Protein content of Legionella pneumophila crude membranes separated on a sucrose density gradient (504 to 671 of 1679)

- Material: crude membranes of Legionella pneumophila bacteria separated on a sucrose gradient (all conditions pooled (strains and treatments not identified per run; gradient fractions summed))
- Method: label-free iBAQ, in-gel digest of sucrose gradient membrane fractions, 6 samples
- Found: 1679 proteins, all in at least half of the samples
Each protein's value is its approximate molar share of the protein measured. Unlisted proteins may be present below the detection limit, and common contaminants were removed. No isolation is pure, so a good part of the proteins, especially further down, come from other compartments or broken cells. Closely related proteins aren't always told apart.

504. cycH (Cytochrome c type biogenesis protein CcmH)  0.018%
505. lpg1912 (Sensory box histidine kinase/response regulator)  0.018%
506. waaM (Lipid A biosynthesis acyltransferase)  0.018%
507. lpg0964 (4-hydroxybenzoate octaprenyltransferase)  0.018%
508. lly (4-hydroxyphenylpyruvate dioxygenase)  0.018%
509. pilN (Type IV pilus biogenesis protein PilN)  0.018%
510. lpg0895 (Type II secretion system protein GspC N-terminal domain-containing protein)  0.018%
511. lpg0301 (DUF3421 domain-containing protein)  0.018%
512. lpg1299 (Transmembrane Tfp pilus assembly protein FimV (Twitching motility))  0.018%
513. mltG (Endolytic murein transglycosylase)  0.017%
514. ychJ (Uncharacterized protein)  0.017%
515. fabF1 (3-oxoacyl-[acyl-carrier-protein] synthase 2)  0.017%
516. lpg2203 (Alginate O-acetylation protein AlgJ)  0.017%
517. lpg1558 (Pyruvate dehydrogenase E1 alpha subunit)  0.017%
518. lpg0822 (O-antigen biosynthesis protein)  0.017%
519. lpg1644 (Uncharacterized protein)  0.017%
520. etfA-2 (Electron transfer flavoprotein, alpha subunit)  0.017%
521. lpg2643 (Outer membrane protein beta-barrel domain-containing protein)  0.017%
522. lpg0623 (Integral membrane protein (PIN domain superfamily))  0.017%
523. lpg0036 (DUF2490 domain-containing protein)  0.017%
524. pilT (Twitching motility protein PilT)  0.017%
525. lpg2149 (Uncharacterized protein)  0.017%, seen in 5 of 6
526. vipA (VipA)  0.017%
527. aceF (Acetyltransferase component of pyruvate dehydrogenase complex)  0.017%
528. lpg2236 (Nitric oxide reductase, subunit B)  0.016%
529. lpg0357 (Major facilitator family transporter)  0.016%
530. lpg2411 (Uncharacterized protein)  0.016%
531. dapA (4-hydroxy-tetrahydrodipicolinate synthase)  0.016%
532. lpg1559 (Pyruvate dehydrogenase E1 beta subunit)  0.016%
533. lpg0497 (Adenosine deaminase)  0.016%
534. lpg2592 (CAAX prenyl protease 2/Lysostaphin resistance protein A-like domain-containing protein)  0.016%
535. prsA (Ribose-phosphate pyrophosphokinase)  0.016%
536. icmF (IcmF)  0.016%, seen in 3 of 6
537. djlA (Co-chaperone protein DjlA)  0.016%
538. lpg0730 (Transmembrane permease)  0.016%
539. clpX (ATP-dependent Clp protease ATP-binding subunit ClpX)  0.016%
540. enhA (Enhanced entry protein EnhA)  0.016%
541. suhB (Inositol-1-monophosphatase)  0.016%
542. ssb (Single-stranded DNA-binding protein)  0.016%
543. enhC (Enhanced entry protein EnhC)  0.016%
544. lpg0085 (Retropepsin-like aspartic endopeptidase domain-containing protein)  0.016%
545. lpg2845 (AB hydrolase-1 domain-containing protein)  0.016%
546. lpg0896 (Sel-1 protein)  0.016%
547. dsbE (Thiol:disulfide interchange protein DsbE)  0.016%
548. guaB (Inosine-5-monophosphate dehydrogenase)  0.016%
549. pgk (Phosphoglycerate kinase)  0.016%
550. lpg2277 (O-methyltransferase, SAM-dependent)  0.016%
551. lpg0837 (Organic solvent tolerance-like N-terminal domain-containing protein)  0.015%
552. sdbC (SdbC)  0.015%
553. lpg0409 (SURF1-like protein)  0.015%
554. lpg2892 (Chromosome partitioning protein ParB)  0.015%
555. mavE (Effector protein MavE)  0.015%
556. hslV (ATP-dependent protease subunit HslV)  0.015%
557. lpg0969 (Uncharacterized protein)  0.015%
558. glmS (Glutamine--fructose-6-phosphate aminotransferase [isomerizing])  0.015%
559. lpg0256 (Conserved domain protein)  0.015%
560. lpg2633 (DUF1840 domain-containing protein)  0.015%
561. asnS (Asparagine--tRNA ligase)  0.014%
562. lpg2519 (Uncharacterized protein)  0.014%
563. ccmA (Cytochrome c biogenesis ATP-binding export protein CcmA)  0.014%
564. dotZ (Type 4 apparatus protein DotZ)  0.014%
565. ahcY (Adenosylhomocysteinase)  0.014%
566. pilO (Type IV pilus biogenesis protein PilO)  0.014%
567. amiB (N-acetylmuramoyl-L-alanine amidase)  0.014%
568. der (GTPase Der)  0.014%
569. tolR (Tol-Pal system protein TolR)  0.014%
570. lspA (Lipoprotein signal peptidase)  0.014%
571. gyrB (DNA gyrase subunit B)  0.014%
572. lpg2109 (Chemotaxis methyl-accepting receptor HlyB-like 4HB MCP domain-containing protein)  0.014%
573. fadA (3-ketoacyl CoA thiolase)  0.014%
574. lpg1136 (DUF4349 domain-containing protein)  0.014%
575. lpg2046 (ABC transporter, ATP binding protein)  0.014%
576. lpg0599 (Poly-beta-hydroxybutyrate polymerase)  0.014%
577. lpg0836 (ABC transporter, ATP binding protein)  0.014%
578. pfp (Pyrophosphate--fructose 6-phosphate 1-phosphotransferase)  0.014%
579. sdhD (Succinate dehydrogenase hydrophobic membrane anchor subunit)  0.014%
580. lpg2509 (SdeD)  0.014%
581. lpg2703 (Ubiquinol-cytochrome c reductase, cytochrome c1)  0.014%
582. prpD (2-methylcitrate dehydratase PrpD)  0.014%
583. hemL (Glutamate-1-semialdehyde 2,1-aminomutase)  0.014%
584. lpg2176 (Probable sphingosine-1-phosphate lyase)  0.014%
585. lpg1827 (Propionyl CoA carboxylase beta subunit)  0.014%
586. lpg0120 (IcmL-like)  0.014%
587. lpg1498 (Uncharacterized protein)  0.014%
588. mltA (Membrane-bound lytic murein transglycosylase A)  0.014%
589. lpg0388 (ABC transporter, ATP binding component)  0.014%
590. lpg0949 (Carrier/transport protein)  0.013%
591. lpg2219 (DUF4153 domain-containing protein)  0.013%
592. lpg2581 (2-oxoisovalerate dehydrogenase, E1 component, alpha and beta fusion)  0.013%
593. lpg1427 (Short chain dehydrogenase)  0.013%
594. greA (Transcription elongation factor GreA)  0.013%
595. clpB (Chaperone protein ClpB)  0.013%
596. pbpB (Peptidoglycan D,D-transpeptidase FtsI)  0.013%
597. lpg0746 (IraAB)  0.013%
598. lpg0831 (Flavin containing monooxygenae)  0.013%
599. parC (DNA topoisomerase 4 subunit A)  0.013%
600. lpg2240 (Dipeptidyl aminopeptidase/acylaminoacyl peptidase)  0.013%
601. katG2 (Catalase-peroxidase 2)  0.013%
602. lpg1443 (Translation factor)  0.013%
603. oprM (Outer membrane efflux protein)  0.013%
604. cydA (Cytochrome D ubiquinol oxidase subunit I)  0.013%
605. sclB (Tail fiber protein)  0.013%
606. ampG (Beta lactamase induction signal transducer AmpG)  0.013%
607. folE2 (GTP cyclohydrolase 1)  0.013%
608. add (Adenosine deaminase)  0.012%
609. lpg0690 (Spermidine synthase)  0.012%
610. pyrH (Uridylate kinase)  0.012%
611. lpg0404 (Amino acid antiporter)  0.012%
612. pnp (Polyribonucleotide nucleotidyltransferase)  0.012%
613. gspF (Type II protein secretion LspF)  0.012%
614. hbpA (Bacterial extracellular solute-binding protein)  0.012%
615. lpg1116 (Chitinase)  0.012%
616. dppF (ABC type dipeptide/oligopeptide/nickel transport, ATPase component)  0.012%
617. kup1 (Probable potassium transport system protein Kup 1)  0.012%
618. lpg1647 (Lipid/polyisoprenoid-binding YceI-like domain-containing protein)  0.012%
619. pntAa (Alanine dehydrogenase and pyridine nucleotide transhydrogenase)  0.012%
620. icmQ (IcmQ)  0.012%, seen in 4 of 6
621. lpg0908 (Flagella basal body P-ring formation protein FlgA)  0.012%
622. lpg2194 ((Beta)-carbonic anhydrase)  0.012%
623. lpg1537 (Transport protein)  0.012%
624. lpg1883 (UPF0114 protein lpg1883)  0.011%
625. cpxR (Transcriptional regulatory protein CpxR)  0.011%
626. hisS (Histidine--tRNA ligase)  0.011%
627. panC (Pantothenate synthetase)  0.011%
628. lpg1390 (Metal-binding protein)  0.011%
629. lpg2991 (Hemolysin, lipoprotein)  0.011%
630. glmM (Phosphoglucosamine mutase)  0.011%
631. lpg0124 (Cytochrome c4)  0.011%
632. lpg2486 (Phosphomannomutase)  0.011%
633. lvgA (Type 4 adapter protein LvgA)  0.011%, seen in 4 of 6
634. fabF (3-oxoacyl-(Acyl carrier protein) synthase)  0.011%
635. lpg1044 (Oxidoreductase, FAD-binding)  0.011%
636. ubiG (Ubiquinone biosynthesis O-methyltransferase)  0.011%
637. lpg2952 (Uncharacterized protein)  0.011%
638. thrS (Threonine--tRNA ligase)  0.011%
639. lpg1382 (Dehydrogenase, short chain (Dhs-6C))  0.011%
640. pla (Plasminogen activator)  0.011%
641. lpg0768 (Spore coat polysaccharide biosynthesis protein E (NeuB))  0.011%
642. lpg0825 (Peptidase, M23/M37 family)  0.011%
643. lpg2488 (Coenzyme A biosynthesis bifunctional protein CoaBC)  0.011%
644. lpg0075 (Cell division protein ZapA)  0.011%, seen in 5 of 6
645. lpg0598 (DUF1499 domain-containing protein)  0.011%, seen in 5 of 6
646. sdaC (Serine transporter)  0.011%
647. lpg1447 (Pseudouridine synthase)  0.011%
648. lpg1006 (Cobalt/zinc/cadmium efflux RND transporter, outer membrane protein)  0.011%
649. lpg0225 (RND efflux membrane fusion protein)  0.011%
650. lpg0115 (YCII-related domain-containing protein)  0.011%
651. lpg1646 (Cytochrome b561 transmembrane protein)  0.01%
652. lpg1570 (3-nucleotidase/nuclease)  0.01%
653. lpg1149 (Transmembrane protein)  0.01%
654. lpg1351 (Piperidine-6-carboxylate dehydrogenase)  0.01%
655. lpg1214 (2-acylglycerophosphoethanolamine acyltransferase)  0.01%
656. lpg2951 (Cystathionine beta synthase)  0.01%
657. lpg0659 (ABC transporter ElsE)  0.01%
658. lpg0130 (Uncharacterized protein)  0.01%
659. lpg1111 (Uncharacterized protein)  0.01%, seen in 5 of 6
660. lpg0851 (Membrane fusion protein)  0.01%
661. lpg0806 (Na+/H+ antiporter)  0.01%
662. mmsA (Methylmalonate-semialdehyde dehydrogenase)  0.01%
663. fadH (2,4-dienoyl-CoA reductase FadH1)  0.01%
664. lpg2957 (Stomatin like transmembrane protein)  0.01%
665. cycB (Cytochrome c5)  0.01%
666. map (Methionine aminopeptidase)  0.01%
667. lpg1917 (Amino acid antiporter)  0.0099%
668. lpg0713 (Oligopeptide transporter)  0.0099%
669. lpg1106 (Uncharacterized protein)  0.0099%
670. lpg2165 (Outer membrane protein beta-barrel domain-containing protein)  0.0098%
671. lpg2453 (Uncharacterized protein)  0.0098%